Ugt1a2 – UDP-glucuronosyltransferase 1-2, Mus musculus

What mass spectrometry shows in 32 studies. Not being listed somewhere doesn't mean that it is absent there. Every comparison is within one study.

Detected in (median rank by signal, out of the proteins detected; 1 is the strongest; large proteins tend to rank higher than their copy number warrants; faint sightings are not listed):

  kidney tubules — #400 of 6600 (1 study)
  kidney — #390 of 4800 (14 studies, middle half 310 to 700)
  glomerulus — #560 of 4100 (2 studies, 540 to 590)
  kidney (Mus musculus with Mouse kidney parvovirus) — #840 of 2100 (1 study)
  colon (Mus musculus with Citrobacter rodentium) — #1400 of 4700 (1 study)
  granulosa cells — #2000 of 3200 (1 study)

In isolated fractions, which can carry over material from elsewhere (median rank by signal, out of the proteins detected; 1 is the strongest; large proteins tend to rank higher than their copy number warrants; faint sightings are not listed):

  kidney, extracted fraction — #180 of 2300 (1 study)
  kidney tubular epithelial cells, mitochondria — #150 of 1400 (1 study)
  kidney, nuclear extract — #1500 of 7200 (1 study)

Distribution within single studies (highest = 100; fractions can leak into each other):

  kidney 100

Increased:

  4 weeks vs 1 week of age, in kidney of C57BL/6J mice: 1.8x (n=10)
  NPLC0393 vs no NPLC0393, both with CCl4, in liver of male C57BL/6 mice: 1.6x (n=3)
  C26 tumour-bearing cachexia vs PBS control, both vehicle-treated, in liver of adult male CD2F1 mice: 1.9x (n=4)
  30 °C vs 22 °C housing, both on fast food-mimicking diet for 16 weeks, in liver of adult male mice: 4.6x (n=7)

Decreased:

  12 weeks high-fat diet vs chow diet, in wild type, in brown adipose tissue of mice: 1.7x (n=4)
  liver-specific Uox knockout vs control, in kidney of mice with hepatocyte-specific Uox deletion and control mice: 12x (n=6)
  hepatocyte Tsc1 knockout vs wild type, in livers of adult female mice after 24 h fasting: 1.6x (n=4)
  hepatocyte Tsc1 knockout with RagA GTP vs wild type, in livers of adult female mice after 24 h fasting: 3.3x (n=4)
  advanced NASH (fibrotic) vs normal, in liver of mice: 2.5x (n=8)
  high-fat diet with ethanol in drinking water vs untreated, in peptidisc membrane protein library from liver of mice: 10x (n=3)
  liver-specific Lonp1 knockout vs wild type, in liver of mice: 2.4x (n=3)
  high-fat diet vs normal chow diet, in liver of mice: 2.6x (n=8)

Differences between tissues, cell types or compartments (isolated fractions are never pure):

  lobule layer 8 vs lobule layer 1, in hepatocytes sorted by CD73 and E-cadherin from mouse liver: 3.1x lower (n=5)
  lung vs kidney, in Mus musculus: quantified only in kidney (n=3)
  lung vs liver, in Mus musculus membranes: quantified only in Liver untreated (n=3)